**Nuclear factor interleukin-3-regulated protein (NFIL3) in Homo sapiens**

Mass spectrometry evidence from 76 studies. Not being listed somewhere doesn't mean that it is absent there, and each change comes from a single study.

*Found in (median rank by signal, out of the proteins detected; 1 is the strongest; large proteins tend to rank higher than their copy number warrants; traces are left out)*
  colon goblet cells: rank 1000 of 6800 (1 study)
  colon organoids: rank 1400 of 7500 (1 study)
  JJN-3 cells: rank 2200 of 8400 (1 study)
  soleus muscle: rank 2600 of 5800 (1 study)
  LP-1 cells: rank 3300 of 8100 (1 study)
  transplanted colon organoids: rank 2600 of 4700 (1 study)
  TIG-3 cells: rank 3100 of 6700 (1 study)
  OPM-2 cells: rank 3500 of 8100 (1 study)
  dermal fibroblasts: rank 3100 of 6200 (2 studies, 2900 to 3300)
  MM.1S cells: rank 3500 of 6900 (4 studies, 3100 to 4000)
  Huh7 cells: rank 3900 of 7400 (3 studies, 3800 to 6400)
  NCI-H929 cells: rank 4200 of 8500 (1 study)
  K562 cells: rank 4300 of 7900 (2 studies, 3500 to 5200)
  Mast97 cells: rank 4600 of 8700 (1 study)
  HFFF-TERT fibroblasts (Homo sapiens with human cytomegalovirus): rank 4300 of 7300 (1 study)
  MEL202 R625G-DEG cells: rank 4500 of 7900 (1 study)
  Huh7 cells (Homo sapiens with SARS coronavirus): rank 4100 of 6500 (1 study)
  BT-549 cells: rank 4500 of 7500 (1 study)
  Huh7 cells (Homo sapiens with MERS coronavirus): rank 4300 of 6900 (1 study)
  KYSE-270 cells: rank 4700 of 8300 (1 study)
  HFFF2 cells (Homo sapiens with Human betaherpesvirus 5): rank 4300 of 6800 (1 study)
  LM2 cells: rank 4500 of 7400 (1 study)
  A549 cells: rank 4200 of 6200 (1 study)
  THP-1 macrophages: rank 4700 of 7100 (1 study)
  HepG2 cells: rank 5000 of 7800 (5 studies, 3200 to 5200)
  MAST109 cells: rank 5300 of 8700 (1 study)
  SH-SY5Y cells: rank 5400 of 8700 (1 study)
  U2OS cells: rank 5600 of 8000 (1 study)
  KCNR cells: rank 6100 of 8700 (1 study)
  1321N1 cells: rank 6800 of 11000 (1 study)
  MDA-MB-231 cells: rank 6400 of 9400 (1 study)

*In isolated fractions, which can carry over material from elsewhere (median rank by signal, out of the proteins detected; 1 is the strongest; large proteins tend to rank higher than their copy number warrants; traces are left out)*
  Huh7 cells, nucleus: rank 1100 of 4200 (1 study)

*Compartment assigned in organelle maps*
  nucleus, including speckles: HCC827 cells, MCF7 cells, NCI-H322 cells, U251 cells
  nucleus: NCI-H1568 cells, NCI-H1975 cells, NCI-H2009 cells

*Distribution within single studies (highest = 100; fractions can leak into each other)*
  esophagus cancer cell lines 100, endometrium cancer cell lines 91, liver cancer cell lines 79, upper aerodigestive tract cancer cell lines 78, down to central nervous system cancer cell lines 35
  BT-549 cells 100, HCC70 cells 75, HCC1569 cells 69, HCC1954 cells 53, down to LCC2 cells 38
  ALL-PO cells 100, LC4-1 cells 40, Kasumi-9 cells 32, REH cells 31, down to MOLT-3 cells 8

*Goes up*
  differentiated cells vs stem cells [differentiated epithelial cells of human colon organoids grown in vitro vs stem cells of human colon organoids grown in vitro]: 3.3x (n=3)
  goblet cells vs stem cells [goblet cells of human colon organoids grown in vitro vs stem cells of human colon organoids grown in vitro]: 1.8x (n=3)
  Torin plus CK2 inhibitor vs Torin alone [cultured human cells (FamC set)]: 1.7x (n=4)
  embryoid body differentiation vs undifferentiated stem cells [embryoid bodies differentiated from human HS980 embryonic stem cells vs human HS980 embryonic stem cells]: 1.6x (n=3)
  hypoxia (1% O2, 1 week) vs normoxia (21% O2) [human HEK293 wild-type cells]: 2.2x (n=3)
  MG132 vs DMSO in complete medium [human HEK293T cells]: 2.2x (n=4)
  MG132 vs DMSO in cysteine-free medium [human HEK293T cells]: 2.2x (n=4)
  MLN4924 vs DMSO in cysteine-free medium [human HEK293T cells]: 1.9x (n=4)
  diclofenac plus interleukin-6 vs interleukin-6 alone [human HepG2 hepatoma cells]: 2.5x (n=3)
  acetaminophen vs DMSO vehicle [human HepG2 hepatoma cells]: 1.6x (n=3)
  diclofenac vs DMSO vehicle [human HepG2 hepatoma cells]: 2.7x (n=3)
  narciclasine (24 h) vs DMSO [human HMC3 microglial cells]: 1.5x (n=3)
  Torin2 (24 h) vs DMSO [human HMC3 microglial cells]: 1.7x (n=3)
  erdafitinib-resistant vs parental [human JMSU1 bladder cancer cells]: 1.8x (n=3)
  activation for 6 h vs unstimulated [human Jurkat T cells]: 1.9x (n=3)
  activation for 18 h vs unstimulated [human Jurkat T cells]: 1.9x (n=3)
  squamous cell carcinoma vs adenocarcinoma [early-stage non-small cell lung cancer tumours]: 1.3x (n=32)
  stimulation (anti-CD3/CD28, IL-12, IL-18, 18 h) vs IL-2 only [IL-2 expanded human MAIT cells isolated from blood and cultured]: 2.1x (n=4)
  IFN-γ (24 h) vs no IFN-γ, both with negative control siRNA [human NCI-H1944 lung adenocarcinoma cells]: 1.4x (n=3)
  IFN-γ (24 h) vs no IFN-γ, both with PTP4A1 siRNA [human NCI-H1944 lung adenocarcinoma cells]: 1.4x (n=3)
  doxycycline-induced CDS2 knockout vs DMSO vehicle [human OMM2.5 uveal melanoma cells expressing Cas9 with a doxycycline-inducible CDS2 sgRNA]: 1.3x (n=3)
  β-boswellic acid (50 µM, 48 h) vs untreated [human PC-3 prostate cancer cells]: 2.4x (n=3)
  10 µM TBBPA vs DMSO (8 days) [in vitro differentiated human SGBS adipocytes]: 1.5x (n=4)
  10 µM TCBPA vs DMSO (8 days) [in vitro differentiated human SGBS adipocytes]: 1.5x (n=4)
  hypoxia vs normoxia, both at pH 7.4 [human SW1222 colorectal cancer cells]: 2.5x (n=3)
  hypoxia vs normoxia, both at pH 6.4 [human SW1222 colorectal cancer cells]: 2x (n=3)
  temozolomide for 6 days vs untreated [human U251 glioblastoma cells under continuous temozolomide treatment]: 2.5x (n=5)

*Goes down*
  gefitinib (48 h) vs untreated, both with control siRNA [human A431 epidermoid carcinoma cells]: 1.4x (n=3)
  gefitinib (48 h) vs untreated, both with BCL6 siRNA [human A431 epidermoid carcinoma cells]: 1.4x (n=3)
  covalent PIN1 inhibitor CL41 vs DMSO [cultured human cells]: 1.4x (n=2)
  covalent PIN1 inhibitor CL71 vs DMSO [cultured human cells]: 1.4x (n=2)
  Torin vs DMSO [cultured human cells (FamC set)]: 1.4x (n=4)
  MERS-CoV infection (24 h) vs mock [human Huh7 hepatoma cells]: 1.4x (n=3)
  replicative senescent vs proliferative [NP-40-insoluble fraction of human IMR90 lung fibroblasts]: 1.5x (n=4)
  replicative senescent vs proliferative, both ATP-supplemented [NP-40-insoluble fraction of human IMR90 lung fibroblasts]: 1.8x (n=4)
  Inflachromene (5 days) vs untreated [proliferative early-passage human IMR90 lung fibroblasts]: 1.6x (n=3)
  DMAG-17 (3 days) vs untreated [proliferative early-passage human IMR90 lung fibroblasts]: 2.3x (n=3)
  Ngn2-induced neurons (18 days) vs hiPSCs [human hiPSC-derived Ngn2-induced neurons vs human hiPSCs]: 5.1x (n=2)
  iPSC 201B7 vs parental dermal fibroblasts [human induced pluripotent stem cells 201B7 vs human dermal fibroblasts HDF1388 in culture]: 2.6x (n=3)
  E14 (1 µM, 18 h) vs DMSO [human MM.1S multiple myeloma cells]: 2.1x (n=4)
  PRLX-93936 (500 nM, 10 h) vs DMSO [human PANC-1 pancreatic cancer cells]: 1.8x (n=3)
  5 uM brequinar (24 h) vs DMSO [human PaTu-8988T pancreatic cancer cells]: 1.8x (n=3)
  MVA infection (4 h) vs mock-infected (4 h) [PMA-differentiated human THP-1 macrophages]: 1.8x (n=2)
  MVA infection (12 h) vs mock-infected (12 h) [PMA-differentiated human THP-1 macrophages]: 2.9x (n=2)
  MVA infection with cytosine arabinoside (12 h) vs mock-infected (12 h) [PMA-differentiated human THP-1 macrophages]: 2.6x (n=2)

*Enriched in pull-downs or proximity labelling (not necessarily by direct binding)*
  IL-23alpha co-IP vs empty vector, both UV-irradiated [co-immunoprecipitates from transfected human cells]: 3.3x (n=3)
  MAFG miniTurbo pull-down (DMSO) vs NLS-miniTurbo control [streptavidin pull-downs of biotinylated proteins from human HEK293T cells expressing miniTurbo fusions]: quantified only in MAFG DMSO (n=2)
  IRF9-TurboID vs TurboID-GFP, both with IFN-α2 for 20 min [streptavidin pull-downs of biotinylated proteins from human MRC-5/hTERT lung fibroblasts expressing TurboID fusions]: 9.5x (n=3)
  C/EBPα p42-BirA vs BirA alone [neutravidin pull-downs of biotinylated proteins from human NB4 cells expressing BirA ligase]: 35x (n=8)
  C/EBPα p30-BirA vs BirA alone [neutravidin pull-downs of biotinylated proteins from human NB4 cells expressing BirA ligase]: 6.9x (n=4)
  anti-SUMO2/3 IP vs control IgG IP, in wild-type cells [immunoprecipitates from human U2OS cells]: quantified only in WT SUMO2/3 IP (n=3)
  anti-SUMO2/3 IP vs control IgG IP, in SENP3 knockout cells [immunoprecipitates from human U2OS cells]: quantified only in KO SUMO2/3 IP (n=3)

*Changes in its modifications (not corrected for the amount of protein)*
  S182 phosphorylation (Q16649): 10% serum (10 min) vs untreated [human ML-1 cells]: 19x lower (n=4)
  S210 phosphorylation (Q16649): vvDD-IL2 vaccinia virus infection vs mock [human PANC-1 pancreatic carcinoma cells]: 1.7x higher (n=4)
  S286 phosphorylation (Q16649): MRTX1257 (24 h) vs DMSO [human NCI-H358 lung cancer cells]: 1.9x lower (n=4)
  S301 phosphorylation (Q16649): hypoxia and glucose deprivation vs normoxia and glucose-replete [human 5637 bladder cancer cells]: 1.7x higher (n=3)
  S301 phosphorylation (Q16649): 30 min anti-IgM stimulation vs unstimulated, both with DMSO solvent [human BL-2 Burkitt lymphoma cells]: 1.7x higher (n=2)
  S301 phosphorylation (Q16649): MRTX1257 (24 h) vs DMSO [human NCI-H358 lung cancer cells]: 3.3x lower (n=4)
  S301 phosphorylation (Q16649): MRTX1257 (72 h) vs DMSO [human NCI-H358 lung cancer cells]: 1.4x lower (n=4)
  S301 phosphorylation (Q16649): activation for 15 min vs unstimulated [human Jurkat T cells]: 1.8x higher (n=3)
  S301 phosphorylation (Q16649): activation for 6 h vs unstimulated [human Jurkat T cells]: 2.8x higher (n=3)
  S301 phosphorylation (Q16649): activation for 18 h vs unstimulated [human Jurkat T cells]: 2.8x higher (n=3)
  S301 phosphorylation (Q16649): copanlisib plus subasumstat (24 h) vs vehicle control (24 h) [human pancreatic ductal adenocarcinoma cells]: 1.8x lower (n=3)
  S301 phosphorylation (Q16649): DYRK1A(WT)-SFB overexpression vs parental [human RPE-1 retinal pigment epithelial cells]: 1.6x higher (n=4)
  S301 phosphorylation (Q16649): kinase-dead DYRK1A(K188R)-SFB vs wild-type DYRK1A-SFB overexpression [human RPE-1 retinal pigment epithelial cells]: 1.8x lower (n=4)
  S301 phosphorylation (Q16649): hypoxia and glucose deprivation vs normoxia and glucose-replete [human T24 bladder cancer cells]: 2.4x higher (n=3)
  S301 phosphorylation (Q16649): trametinib (1 µM, 2 h) vs DMSO [human WM239a melanoma cells stably expressing BRAF V600E]: 2.3x lower (n=4)
  S353 phosphorylation (Q16649): 30 min anti-IgM stimulation vs unstimulated, both with DMSO solvent [human BL-2 Burkitt lymphoma cells]: 2.5x higher (n=2)
  S353 phosphorylation (Q16649): 10% serum (10 min) vs untreated [human BT-474 cells]: 3.3x higher (n=4)
  S353 phosphorylation (Q16649): 10% serum (10 min) vs untreated [human cardiac myocytes (HCM) in culture]: 1.5x higher (n=4)
  S353 phosphorylation (Q16649): 10% serum (10 min) vs untreated [human DLD-1 cells]: 4x higher (n=4)
  S353 phosphorylation (Q16649): 10% serum (10 min) vs untreated [human HaCaT cells]: 13x higher (n=4)
  S353 phosphorylation (Q16649): 10% serum (10 min) vs untreated [human MIA PaCa-2 cells]: 1.8x higher (n=4)
  S353 phosphorylation (Q16649): 10% serum (10 min) vs untreated [human ML-1 cells]: 2.4x higher (n=4)
  S353 phosphorylation (Q16649): brigatinib (2.5 µM, 1 h) vs untreated [human OVCAR-8 ovarian cancer cells]: 1.7x lower (n=3)
  S353 phosphorylation (Q16649): brigatinib (2.5 µM, 24 h) vs untreated [human OVCAR-8 ovarian cancer cells]: 1.5x lower (n=3)
  S353 phosphorylation (Q16649): vvDD-IL2 vaccinia virus infection vs mock [human PANC-1 pancreatic carcinoma cells]: 1.8x higher (n=4)
  S353 phosphorylation (Q16649): SCF (8 min) vs untreated [human skin-derived mast cells cultured from skin]: 7.7x higher (n=3)